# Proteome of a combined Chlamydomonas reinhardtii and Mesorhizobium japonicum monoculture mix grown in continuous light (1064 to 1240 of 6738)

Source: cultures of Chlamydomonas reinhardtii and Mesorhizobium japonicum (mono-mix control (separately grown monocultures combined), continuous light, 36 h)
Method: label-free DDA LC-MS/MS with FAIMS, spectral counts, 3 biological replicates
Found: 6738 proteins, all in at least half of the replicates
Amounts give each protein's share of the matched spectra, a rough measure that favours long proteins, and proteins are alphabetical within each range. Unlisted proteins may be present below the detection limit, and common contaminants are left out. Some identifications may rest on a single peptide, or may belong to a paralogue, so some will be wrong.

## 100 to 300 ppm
{"id": "adk", "name": "Adenylate kinase", "organism": "Mesorhizobium japonicum"}
{"id": "argB", "name": "Acetylglutamate kinase", "organism": "Mesorhizobium japonicum"}
{"id": "ARSA2", "name": "ATPase ARSA2", "organism": "Chlamydomonas reinhardtii"}
{"id": "atpG", "name": "ATP synthase gamma chain", "organism": "Mesorhizobium japonicum"}
{"id": "CHLRE_01g004000v5", "name": "Uncharacterized protein", "organism": "Chlamydomonas reinhardtii"}
{"id": "CHLRE_01g004900v5", "name": "DJ-1/PfpI domain-containing protein", "organism": "Chlamydomonas reinhardtii"}
{"id": "CHLRE_01g007051v5", "name": "Uncharacterized protein", "organism": "Chlamydomonas reinhardtii"}
{"id": "CHLRE_01g012350v5", "name": "Uncharacterized protein", "organism": "Chlamydomonas reinhardtii"}
{"id": "CHLRE_01g014350v5", "name": "Glutaredoxin-dependent peroxiredoxin", "organism": "Chlamydomonas reinhardtii"}
{"id": "CHLRE_01g029450v5", "name": "FACT complex subunit SSRP1", "organism": "Chlamydomonas reinhardtii"}
{"id": "CHLRE_01g029750v5", "name": "adenylate kinase", "organism": "Chlamydomonas reinhardtii"}
{"id": "CHLRE_01g031050v5", "name": "Transcription elongation factor SPT5", "organism": "Chlamydomonas reinhardtii"}
{"id": "CHLRE_01g046652v5", "name": "tRNA-binding domain-containing protein", "organism": "Chlamydomonas reinhardtii"}
{"id": "CHLRE_01g047800v5", "name": "Uncharacterized protein", "organism": "Chlamydomonas reinhardtii"}
{"id": "CHLRE_01g049900v5", "name": "Uncharacterized protein", "organism": "Chlamydomonas reinhardtii"}
{"id": "CHLRE_01g051100v5", "name": "SKI-interacting protein SKIP SNW domain-containing protein", "organism": "Chlamydomonas reinhardtii"}
{"id": "CHLRE_01g054150v5", "name": "Thioredoxin reductase", "organism": "Chlamydomonas reinhardtii"}
{"id": "CHLRE_01g055420v5", "name": "Serine/threonine-protein phosphatase 2A 55 kDa regulatory subunit B", "organism": "Chlamydomonas reinhardtii"}
{"id": "CHLRE_01g062172v5", "name": "Histone H2B", "organism": "Chlamydomonas reinhardtii"}
{"id": "CHLRE_02g077100v5", "name": "Glutamate--cysteine ligase", "organism": "Chlamydomonas reinhardtii"}
{"id": "CHLRE_02g079800v5", "name": "Uncharacterized protein", "organism": "Chlamydomonas reinhardtii"}
{"id": "CHLRE_02g086600v5", "name": "Uncharacterized protein", "organism": "Chlamydomonas reinhardtii"}
{"id": "CHLRE_02g086887v5", "name": "Peptidase S59 domain-containing protein", "organism": "Chlamydomonas reinhardtii"}
{"id": "CHLRE_02g088000v5", "name": "Prohibitin", "organism": "Chlamydomonas reinhardtii"}
{"id": "CHLRE_02g091150v5", "name": "COP-II coat subunit", "organism": "Chlamydomonas reinhardtii"}
{"id": "CHLRE_02g104650v5", "name": "RRM domain-containing protein", "organism": "Chlamydomonas reinhardtii"}
{"id": "CHLRE_02g107450v5", "name": "sulfate adenylyltransferase", "organism": "Chlamydomonas reinhardtii"}
{"id": "CHLRE_02g118850v5", "name": "Uncharacterized protein", "organism": "Chlamydomonas reinhardtii"}
{"id": "CHLRE_02g146600v5", "name": "MHD domain-containing protein", "organism": "Chlamydomonas reinhardtii"}
{"id": "CHLRE_02g147850v5", "name": "Uncharacterized protein", "organism": "Chlamydomonas reinhardtii"}
{"id": "CHLRE_03g149250v5", "name": "Isocitrate lyase", "organism": "Chlamydomonas reinhardtii"}
{"id": "CHLRE_03g153450v5", "name": "Uncharacterized protein", "organism": "Chlamydomonas reinhardtii"}
{"id": "CHLRE_03g166050v5", "name": "Uncharacterized protein", "organism": "Chlamydomonas reinhardtii"}
{"id": "CHLRE_03g172850v5", "name": "Cysteine synthase", "organism": "Chlamydomonas reinhardtii"}
{"id": "CHLRE_03g180250v5", "name": "inositol-3-phosphate synthase", "organism": "Chlamydomonas reinhardtii"}
{"id": "CHLRE_03g180850v5", "name": "Protein transport protein SEC23", "organism": "Chlamydomonas reinhardtii"}
{"id": "CHLRE_03g186000v5", "name": "MEKHLA domain-containing protein", "organism": "Chlamydomonas reinhardtii"}
{"id": "CHLRE_03g192850v5", "name": "RNA cytidine acetyltransferase", "organism": "Chlamydomonas reinhardtii"}
{"id": "CHLRE_03g197350v5", "name": "Uncharacterized protein", "organism": "Chlamydomonas reinhardtii"}
{"id": "CHLRE_03g198950v5", "name": "PsbP C-terminal domain-containing protein", "organism": "Chlamydomonas reinhardtii"}
{"id": "CHLRE_03g202113v5", "name": "Phosphoribosylaminoimidazole-succinocarboxamide synthase, chloroplastic", "organism": "Chlamydomonas reinhardtii"}
{"id": "CHLRE_04g218150v5", "name": "protein-serine/threonine phosphatase", "organism": "Chlamydomonas reinhardtii"}
{"id": "CHLRE_04g220350v5", "name": "V-type proton ATPase subunit a", "organism": "Chlamydomonas reinhardtii"}
{"id": "CHLRE_04g221400v5", "name": "Uncharacterized protein", "organism": "Chlamydomonas reinhardtii"}
{"id": "CHLRE_04g227350v5", "name": "CCR4-NOT transcription complex subunit 3", "organism": "Chlamydomonas reinhardtii"}
{"id": "CHLRE_05g232200v5", "name": "NADH:ubiquinone reductase (non-electrogenic)", "organism": "Chlamydomonas reinhardtii"}
{"id": "CHLRE_06g259600v5", "name": "Uncharacterized protein", "organism": "Chlamydomonas reinhardtii"}
{"id": "CHLRE_06g260350v5", "name": "J domain-containing protein", "organism": "Chlamydomonas reinhardtii"}
{"id": "CHLRE_06g261800v5", "name": "Uncharacterized protein", "organism": "Chlamydomonas reinhardtii"}
{"id": "CHLRE_06g262700v5", "name": "Cytochrome b-c1 complex subunit 7", "organism": "Chlamydomonas reinhardtii"}
{"id": "CHLRE_06g278256v5", "name": "Uncharacterized protein", "organism": "Chlamydomonas reinhardtii"}
{"id": "CHLRE_06g279400v5", "name": "Carboxypeptidase", "organism": "Chlamydomonas reinhardtii"}
{"id": "CHLRE_06g280050v5", "name": "Uncharacterized protein", "organism": "Chlamydomonas reinhardtii"}
{"id": "CHLRE_06g282200v5", "name": "Uncharacterized protein", "organism": "Chlamydomonas reinhardtii"}
{"id": "CHLRE_06g284700v5", "name": "alanine transaminase", "organism": "Chlamydomonas reinhardtii"}
{"id": "CHLRE_06g289550v5", "name": "Uncharacterized protein", "organism": "Chlamydomonas reinhardtii"}
{"id": "CHLRE_06g301850v5", "name": "Uncharacterized protein", "organism": "Chlamydomonas reinhardtii"}
{"id": "CHLRE_06g304300v5", "name": "Proteasome endopeptidase complex", "organism": "Chlamydomonas reinhardtii"}
{"id": "CHLRE_06g308850v5", "name": "Uncharacterized protein", "organism": "Chlamydomonas reinhardtii"}
{"id": "CHLRE_07g325734v5", "name": "Nucleoside diphosphate kinase", "organism": "Chlamydomonas reinhardtii"}
{"id": "CHLRE_07g328150v5", "name": "protein disulfide-isomerase", "organism": "Chlamydomonas reinhardtii"}
{"id": "CHLRE_07g333950v5", "name": "SM/Sec1-family protein", "organism": "Chlamydomonas reinhardtii"}
{"id": "CHLRE_07g352800v5", "name": "tRNA ligase phosphodiesterase domain-containing protein", "organism": "Chlamydomonas reinhardtii"}
{"id": "CHLRE_07g357850v5", "name": "Large ribosomal subunit protein eL22", "organism": "Chlamydomonas reinhardtii"}
{"id": "CHLRE_08g358563v5", "name": "DEAH-box nuclear pre-mRNA splicing factor", "organism": "Chlamydomonas reinhardtii"}
{"id": "CHLRE_08g368950v5", "name": "3-dehydroquinate synthase, chloroplastic", "organism": "Chlamydomonas reinhardtii"}
{"id": "CHLRE_08g370450v5", "name": "GrpE protein homolog", "organism": "Chlamydomonas reinhardtii"}
{"id": "CHLRE_08g373050v5", "name": "Uncharacterized protein", "organism": "Chlamydomonas reinhardtii"}
{"id": "CHLRE_08g376100v5", "name": "3'(2'),5'-bisphosphate nucleotidase 1", "organism": "Chlamydomonas reinhardtii"}
{"id": "CHLRE_08g378000v5", "name": "DFDF domain-containing protein", "organism": "Chlamydomonas reinhardtii"}
{"id": "CHLRE_08g378050v5", "name": "Mitochondrial NADH:ubiquinone oxidoreductase 16 kDa subunit", "organism": "Chlamydomonas reinhardtii"}
{"id": "CHLRE_08g378150v5", "name": "Glucose-6-phosphate 1-dehydrogenase", "organism": "Chlamydomonas reinhardtii"}
{"id": "CHLRE_08g378750v5", "name": "Uncharacterized protein", "organism": "Chlamydomonas reinhardtii"}
{"id": "CHLRE_08g378850v5", "name": "ribose-phosphate diphosphokinase", "organism": "Chlamydomonas reinhardtii"}
{"id": "CHLRE_09g386700v5", "name": "Kinesin-like protein", "organism": "Chlamydomonas reinhardtii"}
{"id": "CHLRE_09g388500v5", "name": "Rubisco LSMT substrate-binding domain-containing protein", "organism": "Chlamydomonas reinhardtii"}
{"id": "CHLRE_09g391023v5", "name": "Serine/threonine-protein phosphatase", "organism": "Chlamydomonas reinhardtii"}
{"id": "CHLRE_09g392500v5", "name": "BAR domain-containing protein", "organism": "Chlamydomonas reinhardtii"}
{"id": "CHLRE_09g392692v5", "name": "Uncharacterized protein", "organism": "Chlamydomonas reinhardtii"}
{"id": "CHLRE_09g394200v5", "name": "FAS1 domain-containing protein", "organism": "Chlamydomonas reinhardtii"}
{"id": "CHLRE_09g394399v5", "name": "Sas10 C-terminal domain-containing protein", "organism": "Chlamydomonas reinhardtii"}
{"id": "CHLRE_09g398808v5", "name": "GRIP domain-containing protein", "organism": "Chlamydomonas reinhardtii"}
{"id": "CHLRE_09g399178v5", "name": "MPN domain-containing protein", "organism": "Chlamydomonas reinhardtii"}
{"id": "CHLRE_09g402450v5", "name": "26S proteasome regulatory subunit 6B homolog", "organism": "Chlamydomonas reinhardtii"}
{"id": "CHLRE_09g405050v5", "name": "Uncharacterized protein", "organism": "Chlamydomonas reinhardtii"}
{"id": "CHLRE_09g411100v5", "name": "Plectin/eS10 N-terminal domain-containing protein", "organism": "Chlamydomonas reinhardtii"}
{"id": "CHLRE_10g419050v5", "name": "Uncharacterized protein", "organism": "Chlamydomonas reinhardtii"}
{"id": "CHLRE_10g422600v5", "name": "NADH dehydrogenase [ubiquinone] flavoprotein 1, mitochondrial", "organism": "Chlamydomonas reinhardtii"}
{"id": "CHLRE_10g437950v5", "name": "alpha-mannosidase", "organism": "Chlamydomonas reinhardtii"}
{"id": "CHLRE_10g441000v5", "name": "TFIIS N-terminal domain-containing protein", "organism": "Chlamydomonas reinhardtii"}
{"id": "CHLRE_10g445600v5", "name": "Bms1-type G domain-containing protein", "organism": "Chlamydomonas reinhardtii"}
{"id": "CHLRE_10g459500v5", "name": "Nucleolar GTP-binding protein 1", "organism": "Chlamydomonas reinhardtii"}
{"id": "CHLRE_10g459600v5", "name": "CCAAT-binding factor domain-containing protein", "organism": "Chlamydomonas reinhardtii"}
{"id": "CHLRE_11g467535v5", "name": "Uncharacterized protein", "organism": "Chlamydomonas reinhardtii"}
{"id": "CHLRE_11g467612v5", "name": "Arsenite methyltransferase", "organism": "Chlamydomonas reinhardtii"}
{"id": "CHLRE_11g467699v5", "name": "SM/Sec1-family protein", "organism": "Chlamydomonas reinhardtii"}
{"id": "CHLRE_11g467723v5", "name": "3-oxoacyl-[acyl-carrier-protein] synthase", "organism": "Chlamydomonas reinhardtii"}
{"id": "CHLRE_11g468300v5", "name": "Uncharacterized protein", "organism": "Chlamydomonas reinhardtii"}
{"id": "CHLRE_11g476550v5", "name": "Enoyl reductase (ER) domain-containing protein", "organism": "Chlamydomonas reinhardtii"}
{"id": "CHLRE_12g484200v5", "name": "Uncharacterized protein", "organism": "Chlamydomonas reinhardtii"}
{"id": "CHLRE_12g489150v5", "name": "SH2 domain-containing protein", "organism": "Chlamydomonas reinhardtii"}
{"id": "CHLRE_12g494750v5", "name": "Uncharacterized protein", "organism": "Chlamydomonas reinhardtii"}
{"id": "CHLRE_12g494850v5", "name": "adenylate kinase", "organism": "Chlamydomonas reinhardtii"}
{"id": "CHLRE_12g501050v5", "name": "Aldehyde dehydrogenase domain-containing protein", "organism": "Chlamydomonas reinhardtii"}
{"id": "CHLRE_12g520450v5", "name": "ShKT domain-containing protein", "organism": "Chlamydomonas reinhardtii"}
{"id": "CHLRE_12g521350v5", "name": "Uncharacterized protein", "organism": "Chlamydomonas reinhardtii"}
{"id": "CHLRE_12g522300v5", "name": "EF-hand domain-containing protein", "organism": "Chlamydomonas reinhardtii"}
{"id": "CHLRE_12g527050v5", "name": "CRAL-TRIO domain-containing protein", "organism": "Chlamydomonas reinhardtii"}
{"id": "CHLRE_12g531450v5", "name": "Hydroxyproline O-arabinosyltransferase-like domain-containing protein", "organism": "Chlamydomonas reinhardtii"}
{"id": "CHLRE_12g544150v5", "name": "Peptidyl-prolyl cis-trans isomerase", "organism": "Chlamydomonas reinhardtii"}
{"id": "CHLRE_12g549750v5", "name": "non-specific serine/threonine protein kinase", "organism": "Chlamydomonas reinhardtii"}
{"id": "CHLRE_12g556750v5", "name": "Uncharacterized protein", "organism": "Chlamydomonas reinhardtii"}
{"id": "CHLRE_12g560300v5", "name": "RRM domain-containing protein", "organism": "Chlamydomonas reinhardtii"}
{"id": "CHLRE_13g566700v5", "name": "RRM domain-containing protein", "organism": "Chlamydomonas reinhardtii"}
{"id": "CHLRE_13g571700v5", "name": "Calcium-dependent protein kinase", "organism": "Chlamydomonas reinhardtii"}
{"id": "CHLRE_13g577450v5", "name": "glycerol-3-phosphate dehydrogenase", "organism": "Chlamydomonas reinhardtii"}
{"id": "CHLRE_13g578100v5", "name": "Uncharacterized protein", "organism": "Chlamydomonas reinhardtii"}
{"id": "CHLRE_13g578650v5", "name": "NAD(P)-binding domain-containing protein", "organism": "Chlamydomonas reinhardtii"}
{"id": "CHLRE_13g578750v5", "name": "dihydropyrimidine dehydrogenase (NADP(+))", "organism": "Chlamydomonas reinhardtii"}
{"id": "CHLRE_13g589167v5", "name": "Uncharacterized protein", "organism": "Chlamydomonas reinhardtii"}
{"id": "CHLRE_13g608000v5", "name": "NAD(P)-binding domain-containing protein", "organism": "Chlamydomonas reinhardtii"}
{"id": "CHLRE_14g621751v5", "name": "UTP-monosaccharide-1-phosphate uridylyltransferase", "organism": "Chlamydomonas reinhardtii"}
{"id": "CHLRE_14g629000v5", "name": "Nucleotide-diphospho-sugar transferase domain-containing protein", "organism": "Chlamydomonas reinhardtii"}
{"id": "CHLRE_16g651550v5", "name": "Uncharacterized protein", "organism": "Chlamydomonas reinhardtii"}
{"id": "CHLRE_16g652100v5", "name": "Methionine aminopeptidase 2", "organism": "Chlamydomonas reinhardtii"}
{"id": "CHLRE_16g660800v5", "name": "Tim44-like domain-containing protein", "organism": "Chlamydomonas reinhardtii"}
{"id": "CHLRE_16g661350v5", "name": "Rubisco LSMT substrate-binding domain-containing protein", "organism": "Chlamydomonas reinhardtii"}
{"id": "CHLRE_16g672800v5", "name": "mannose-1-phosphate guanylyltransferase", "organism": "Chlamydomonas reinhardtii"}
{"id": "CHLRE_16g674300v5", "name": "Uncharacterized protein", "organism": "Chlamydomonas reinhardtii"}
{"id": "CHLRE_16g677205v5", "name": "Alpha-2-macroglobulin domain-containing protein", "organism": "Chlamydomonas reinhardtii"}
{"id": "CHLRE_16g680450v5", "name": "DUF7906 domain-containing protein", "organism": "Chlamydomonas reinhardtii"}
{"id": "CHLRE_16g683793v5", "name": "Pescadillo homolog", "organism": "Chlamydomonas reinhardtii"}
{"id": "CHLRE_16g689087v5", "name": "Reticulon-like protein", "organism": "Chlamydomonas reinhardtii"}
{"id": "CHLRE_16g691150v5", "name": "Pyrrolo-quinoline quinone repeat domain-containing protein", "organism": "Chlamydomonas reinhardtii"}
{"id": "CHLRE_16g691450v5", "name": "Uncharacterized protein", "organism": "Chlamydomonas reinhardtii"}
{"id": "CHLRE_17g729150v5", "name": "RRM domain-containing protein", "organism": "Chlamydomonas reinhardtii"}
{"id": "CHLRE_17g732300v5", "name": "Galactokinase", "organism": "Chlamydomonas reinhardtii"}
{"id": "CHLRE_17g736650v5", "name": "Aminopeptidase N", "organism": "Chlamydomonas reinhardtii"}
{"id": "CHLRE_18g748397v5", "name": "Uncharacterized protein", "organism": "Chlamydomonas reinhardtii"}
{"id": "gltX2", "name": "Glutamate--tRNA ligase 2", "organism": "Mesorhizobium japonicum"}
{"id": "hisC2", "name": "Histidinol-phosphate aminotransferase 2", "organism": "Mesorhizobium japonicum"}
{"id": "hppA", "name": "K(+)-insensitive pyrophosphate-energized proton pump", "organism": "Mesorhizobium japonicum"}
{"id": "lysS", "name": "Lysine--tRNA ligase", "organism": "Mesorhizobium japonicum"}
{"id": "mlr3050", "name": "Probable sugar-binding periplasmic protein", "organism": "Mesorhizobium japonicum"}
{"id": "petC", "name": "Cytochrome b6-f complex iron-sulfur subunit, chloroplastic", "organism": "Chlamydomonas reinhardtii"}
{"id": "purC1", "name": "Phosphoribosylaminoimidazole-succinocarboxamide synthase 1", "organism": "Mesorhizobium japonicum"}
{"id": "purH", "name": "Bifunctional purine biosynthesis protein PurH", "organism": "Mesorhizobium japonicum"}
{"id": "rplN", "name": "Large ribosomal subunit protein uL14", "organism": "Mesorhizobium japonicum"}
{"id": "rplU", "name": "Large ribosomal subunit protein bL21", "organism": "Mesorhizobium japonicum"}
{"id": "rpsE", "name": "Small ribosomal subunit protein uS5", "organism": "Mesorhizobium japonicum"}
{"id": "rpsK", "name": "Small ribosomal subunit protein uS11", "organism": "Mesorhizobium japonicum"}
{"id": "rpsO", "name": "Small ribosomal subunit protein uS15", "organism": "Mesorhizobium japonicum"}
{"id": "truB", "name": "tRNA pseudouridine synthase B", "organism": "Mesorhizobium japonicum"}
{"id": "WP_010909320.1", "name": "bifunctional 2',3'-cyclic-nucleotide 2'-phosphodiesterase/3'-nucleotidase", "organism": "Mesorhizobium japonicum"}
{"id": "WP_010909999.1", "name": "betaine--homocysteine S-methyltransferase", "organism": "Mesorhizobium japonicum"}
{"id": "WP_010910179.1", "name": "FtsH protease activity modulator HflK", "organism": "Mesorhizobium japonicum"}
{"id": "WP_010910324.1", "name": "NAD(P)-dependent oxidoreductase", "organism": "Mesorhizobium japonicum"}
{"id": "WP_010911334.1", "name": "tellurite resistance TerB family protein", "organism": "Mesorhizobium japonicum"}
{"id": "WP_010911613.1", "name": "Gfo/Idh/MocA family oxidoreductase", "organism": "Mesorhizobium japonicum"}
{"id": "WP_010911633.1", "name": "ABC transporter substrate-binding protein", "organism": "Mesorhizobium japonicum"}
{"id": "WP_010911717.1", "name": "iron ABC transporter substrate-binding protein", "organism": "Mesorhizobium japonicum"}
{"id": "WP_010912057.1", "name": "carboxypeptidase M32", "organism": "Mesorhizobium japonicum"}
{"id": "WP_010912150.1", "name": "mannitol dehydrogenase family protein", "organism": "Mesorhizobium japonicum"}
{"id": "WP_010912327.1", "name": "dihydrolipoyl dehydrogenase", "organism": "Mesorhizobium japonicum"}
{"id": "WP_010912431.1", "name": "thioredoxin", "organism": "Mesorhizobium japonicum"}
{"id": "WP_010912468.1", "name": "ParB/RepB/Spo0J family partition protein", "organism": "Mesorhizobium japonicum"}
{"id": "WP_010913782.1", "name": "MucR family transcriptional regulator", "organism": "Mesorhizobium japonicum"}
{"id": "WP_010914120.1", "name": "ABC transporter ATP-binding protein", "organism": "Mesorhizobium japonicum"}
{"id": "WP_010914742.1", "name": "LLM class flavin-dependent oxidoreductase", "organism": "Mesorhizobium japonicum"}
{"id": "WP_010915983.1", "name": "ABC transporter substrate-binding protein", "organism": "Mesorhizobium japonicum"}
{"id": "WP_044548365.1", "name": "efflux RND transporter periplasmic adaptor subunit", "organism": "Mesorhizobium japonicum"}
{"id": "WP_044548444.1", "name": "COG4223 family protein", "organism": "Mesorhizobium japonicum"}
{"id": "WP_044548537.1", "name": "Tim44/TimA family putative adaptor protein", "organism": "Mesorhizobium japonicum"}
{"id": "WP_044548762.1", "name": "GTP-binding protein", "organism": "Mesorhizobium japonicum"}
{"id": "WP_044549294.1", "name": "VWA domain-containing protein", "organism": "Mesorhizobium japonicum"}
{"id": "WP_044550200.1", "name": "hypothetical protein", "organism": "Mesorhizobium japonicum"}
{"id": "WP_044551122.1", "name": "complex I NDUFA9 subunit family protein", "organism": "Mesorhizobium japonicum"}